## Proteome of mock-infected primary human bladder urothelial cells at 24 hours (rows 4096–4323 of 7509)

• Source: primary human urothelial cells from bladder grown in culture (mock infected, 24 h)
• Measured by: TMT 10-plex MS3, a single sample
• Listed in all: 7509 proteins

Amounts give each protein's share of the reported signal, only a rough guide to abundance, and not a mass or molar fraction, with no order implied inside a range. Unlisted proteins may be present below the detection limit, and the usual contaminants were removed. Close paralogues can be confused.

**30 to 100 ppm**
Gene name,Description
ABAT,"4-aminobutyrate aminotransferase, mitochondrial"
ACOX3,Peroxisomal acyl-coenzyme A oxidase 3
ADO,2-aminoethanethiol dioxygenase
ADPRH,ADP-ribosylhydrolase ARH1
AGO1,Protein argonaute-1
AGO4,Protein argonaute-4
AHDC1,Transcription factor Gibbin
AHR,Aryl hydrocarbon receptor
AIDA,"Axin interactor, dorsalization-associated protein"
ALAS1,"5-aminolevulinate synthase, non-specific, mitochondrial"
ALKBH5,RNA demethylase ALKBH5
ANKRD13A,Ankyrin repeat domain-containing protein 13A
ANKRD28,Serine/threonine-protein phosphatase 6 regulatory ankyrin repeat subunit A
APPL2,DCC-interacting protein 13-beta
ARB2A,Cotranscriptional regulator ARB2A
ARHGEF10L,Rho guanine nucleotide exchange factor 10-like protein
ARL3,ADP-ribosylation factor-like protein 3
ASB6,Ankyrin repeat and SOCS box protein 6
ATG13,Autophagy-related protein 13
AUP1,Lipid droplet-regulating VLDL assembly factor AUP1
B2M,Beta-2-microglobulin
BNC1,Zinc finger protein basonuclin-1
BORCS5,BLOC-1-related complex subunit 5
BRCC3,Lys-63-specific deubiquitinase BRCC36
BRD1,Bromodomain-containing protein 1
BRD2,Bromodomain-containing protein 2
C1orf52,UPF0690 protein C1orf52
C8orf76,Uncharacterized protein C8orf76
CACUL1,CDK2-associated and cullin domain-containing protein 1
CAPNS2,Calpain small subunit 2
CARHSP1,Calcium-regulated heat-stable protein 1
CCNL2,Cyclin-L2
CCS,Copper chaperone for superoxide dismutase
CDCA2,Cell division cycle-associated protein 2
CDCA8,Borealin
CDK12,Cyclin-dependent kinase 12
CDK8,Cyclin-dependent kinase 8
CDKN2AIPNL,CDKN2AIP N-terminal-like protein
CELF1,CUGBP Elav-like family member 1
CEP41,Centrosomal protein of 41 kDa
CEP44,Centrosomal protein of 44 kDa
CGAS,Cyclic GMP-AMP synthase
CHM,Rab proteins geranylgeranyltransferase component A 1
CIAO1,Probable cytosolic iron-sulfur protein assembly protein CIAO1
CIAO2B,Cytosolic iron-sulfur assembly component 2B
CLTA,Clathrin light chain A
CLTCL1,Clathrin heavy chain 2
CLYBL,"Citramalyl-CoA lyase, mitochondrial"
CMBL,Carboxymethylenebutenolidase homolog
CNPY3,Protein canopy homolog 3
COL12A1,Collagen alpha-1(XII) chain
COMMD9,COMM domain-containing protein 9
COX6B1,Cytochrome c oxidase subunit 6B1
CRACR2A,EF-hand calcium-binding domain-containing protein 4B
CRIM1,Cysteine-rich motor neuron 1 protein
CSNK1G1,Casein kinase I isoform gamma-1
CTDSPL2,CTD small phosphatase-like protein 2
CTNNAL1,Alpha-catulin
CYP20A1,Cytochrome P450 20A1
DCAF6,DDB1- and CUL4-associated factor 6
DCP1B,mRNA-decapping enzyme 1B
DEF6,Differentially expressed in FDCP 6 homolog
DERPC,Decreased expression in renal and prostate cancer protein
DHX57,Putative ATP-dependent RNA helicase DHX57
DMAP1,DNA methyltransferase 1-associated protein 1
DNPEP,Aspartyl aminopeptidase
DNPH1,5-hydroxymethyl-dUMP N-hydrolase
DPF2,Zinc finger protein ubi-d4
EEF2K,Eukaryotic elongation factor 2 kinase
EI24,Etoposide-induced protein 2.4 homolog
ELMO2,Engulfment and cell motility protein 2
ENO2,Gamma-enolase
EPB41L1,Band 4.1-like protein 1
EPB41L4B,Band 4.1-like protein 4B
EPCAM,Epithelial cell adhesion molecule
EXOSC9,Exosome complex component RRP45
FADD,FAS-associated death domain protein
FAM234A,Protein FAM234A
FLYWCH2,FLYWCH family member 2
FNBP1,Formin-binding protein 1
FOSL1,Fos-related antigen 1
GALM,Galactose mutarotase
GANC,Neutral alpha-glucosidase C
GATD1,Glutamine amidotransferase-like class 1 domain-containing protein 1
GDF15,Growth/differentiation factor 15
GNA15,Guanine nucleotide-binding protein subunit alpha-15
GPT2,Alanine aminotransferase 2
GRB10,Growth factor receptor-bound protein 10
HACD3,Very-long-chain (3R)-3-hydroxyacyl-CoA dehydratase 3
HAUS4,HAUS augmin-like complex subunit 4
HAUS5,HAUS augmin-like complex subunit 5
HIP1,Huntingtin-interacting protein 1
HMGN3,High mobility group nucleosome-binding domain-containing protein 3
HMGN5,High mobility group nucleosome-binding domain-containing protein 5
IFFO2,Intermediate filament family orphan 2
IFT52,Intraflagellar transport protein 52 homolog
INTS12,Integrator complex subunit 12
IRS2,Insulin receptor substrate 2
JUNB,Transcription factor JunB
KHDRBS3,"KH domain-containing, RNA-binding, signal transduction-associated protein 3"
KIF16B,Kinesin-like protein KIF16B
KLHL7,Kelch-like protein 7
LIG4,DNA ligase 4
LSM14A,Protein LSM14 homolog A
LSM6,U6 snRNA-associated Sm-like protein LSm6
MALT1,Mucosa-associated lymphoid tissue lymphoma translocation protein 1
MAVS,Mitochondrial antiviral-signaling protein
MB21D2,Nucleotidyltransferase MB21D2
MCFD2,Multiple coagulation factor deficiency protein 2
MCU,"Calcium uniporter protein, mitochondrial"
MED22,Mediator of RNA polymerase II transcription subunit 22
MFGE8,Lactadherin
Mgu,Uroporphyrinogen-III synthase
MIER1,Mesoderm induction early response protein 1
MMTAG2,Multiple myeloma tumor-associated protein 2
MPHOSPH6,M-phase phosphoprotein 6
MPZL2,Myelin protein zero-like protein 2
MRPL19,Large ribosomal subunit protein bL19m
MRPL38,Large ribosomal subunit protein mL38
MRPS18A,Large ribosomal subunit protein mL66
MRPS2,Small ribosomal subunit protein uS2m
MRPS25,Small ribosomal subunit protein mS25
MTA3,Metastasis-associated protein MTA3
MTMR10,Myotubularin-related protein 10
MTRFR,Mitochondrial translation release factor in rescue
MX1,Interferon-induced GTP-binding protein Mx1
MYD88,Myeloid differentiation primary response protein MyD88
MYO10,Unconventional myosin-X
MYO9A,Unconventional myosin-IXa
NACC1,Nucleus accumbens-associated protein 1
NECTIN1,Nectin-1
NEDD4,E3 ubiquitin-protein ligase NEDD4
NFIA,Nuclear factor 1 A-type
NFU1,"NFU1 iron-sulfur cluster scaffold homolog, mitochondrial"
NOSIP,Nitric oxide synthase-interacting protein
NPM3,Nucleoplasmin-3
NSUN6,tRNA (cytosine(72)-C(5))-methyltransferase NSUN6
NT5DC3,5'-nucleotidase domain-containing protein 3
NUBP1,Cytosolic Fe-S cluster assembly factor NUBP1
NUDT21,Cleavage and polyadenylation specificity factor subunit 5
OFD1,Centriole and centriolar satellite protein OFD1
PAK1IP1,p21-activated protein kinase-interacting protein 1
PAPSS2,Bifunctional 3'-phosphoadenosine 5'-phosphosulfate synthase 2
PAWR,PRKC apoptosis WT1 regulator protein
PEX3,Peroxisomal biogenesis factor 3
PHKG2,"Phosphorylase b kinase gamma catalytic chain, liver/testis isoform"
PIH1D1,PIH1 domain-containing protein 1
PIP5K1A,Phosphatidylinositol 4-phosphate 5-kinase type-1 alpha
PKLR,Pyruvate kinase PKLR
PLD3,5'-3' exonuclease PLD3
PLEKHF2,Pleckstrin homology domain-containing family F member 2
POLL,DNA polymerase lambda
POLR2E,"DNA-directed RNA polymerases I, II, and III subunit RPABC1"
PPFIBP2,Liprin-beta-2
PPIL3,Peptidyl-prolyl cis-trans isomerase-like 3
PRKD2,Serine/threonine-protein kinase D2
PSMG2,Proteasome assembly chaperone 2
PTS,6-pyruvoyl tetrahydrobiopterin synthase
QSOX1,Sulfhydryl oxidase 1
RAB2B,Ras-related protein Rab-2B
RAD18,E3 ubiquitin-protein ligase RAD18
RALA,Ras-related protein Ral-A
RAP1GAP2,Rap1 GTPase-activating protein 2
RBIS,Ribosomal biogenesis factor
RBMS1,"RNA-binding motif, single-stranded-interacting protein 1"
RBMS3,"RNA-binding motif, single-stranded-interacting protein 3"
RCL1,RNA 3'-terminal phosphate cyclase-like protein
RMDN3,Regulator of microtubule dynamics protein 3
RPE,Ribulose-phosphate 3-epimerase
RREB1,Ras-responsive element-binding protein 1
RUFY3,Protein RUFY3
SAMD4B,Protein Smaug homolog 2
SDF2L1,Stromal cell-derived factor 2-like protein 1
SDF4,45 kDa calcium-binding protein
SDHAF2,"Succinate dehydrogenase assembly factor 2, mitochondrial"
SEC24A,Protein transport protein Sec24A
SESTD1,SEC14 domain and spectrin repeat-containing protein 1
SH3BGRL,Adapter SH3BGRL
SIK3,Serine/threonine-protein kinase SIK3
SLC35B2,Adenosine 3'-phospho 5'-phosphosulfate transporter 1
SMAD4,Mothers against decapentaplegic homolog 4
SMCR8,Guanine nucleotide exchange protein SMCR8
SNX30,Sorting nexin-30
SOD2,"Superoxide dismutase [Mn], mitochondrial"
SP3,Transcription factor Sp3
SPOCK1,Testican-1
STK17B,Serine/threonine-protein kinase 17B
STRBP,Spermatid perinuclear RNA-binding protein
SUPT4H1,Transcription elongation factor SPT4
TAP1,Antigen peptide transporter 1
TAX1BP3,Tax1-binding protein 3
TBC1D17,TBC1 domain family member 17
TBCK,TBC domain-containing protein kinase-like protein
TDRKH,Tudor and KH domain-containing protein
TERF2IP,Telomeric repeat-binding factor 2-interacting protein 1
TFPI2,Tissue factor pathway inhibitor 2
TIA1,Cytotoxic granule associated RNA binding protein TIA1
TIMM10B,Mitochondrial import inner membrane translocase subunit Tim10 B
TLK1,Serine/threonine-protein kinase tousled-like 1
TM9SF1,Transmembrane 9 superfamily member 1
TMA16,Translation machinery-associated protein 16
TMEM126B,"Complex I assembly factor TMEM126B, mitochondrial"
TMEM181,Transmembrane protein 181
TMEM63B,Mechanosensitive cation channel TMEM63B
TMEM87B,Transmembrane protein 87B
TMEM9B,Transmembrane protein 9B
TNFAIP8,Tumor necrosis factor alpha-induced protein 8
TNFRSF10B,Tumor necrosis factor receptor superfamily member 10B
TPD52L1,Tumor protein D53
TTC39C,Tetratricopeptide repeat protein 39C
TTI2,TELO2-interacting protein 2
TTN,Titin
UBN1,Ubinuclein-1
UCC1,Mammalian ependymin-related protein 1
UTP23,rRNA-processing protein UTP23 homolog
UTP25,U3 small nucleolar RNA-associated protein 25 homolog
VPS37A,Vacuolar protein sorting-associated protein 37A
WASF1,Actin-binding protein WASF1
WASHC3,WASH complex subunit 3
WDR19,WD repeat-containing protein 19
WDR89,WD repeat-containing protein 89
XPNPEP3,Xaa-Pro aminopeptidase 3
ZER1,Protein zer-1 homolog
ZFC3H1,Zinc finger C3H1 domain-containing protein
ZFP36L1,mRNA decay activator protein ZFP36L1
ZFYVE9,Zinc finger FYVE domain-containing protein 9
ZNF318,Zinc finger protein 318
ZNF532,Zinc finger protein 532